**Arabidopsis thaliana ARAC5 Rac-like GTP-binding protein ARAC5 [Q38937]**

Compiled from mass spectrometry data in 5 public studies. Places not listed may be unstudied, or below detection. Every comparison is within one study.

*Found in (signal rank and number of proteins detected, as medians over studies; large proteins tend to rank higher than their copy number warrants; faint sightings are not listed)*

- root; no. 2700 of 6600 (3 studies, 1400 to 2700)
- whole plant; no. 6900 of 10000 (1 study)

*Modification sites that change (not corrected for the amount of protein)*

- K98 ubiquitination (K-ε-GG) (Q38937): 10-day-old Arabidopsis thaliana seedlings | dexamethasone (10 µM, 6 h, VND7 induction) vs mock, in VND7-VP16-GR line | 1.9x higher (n=4)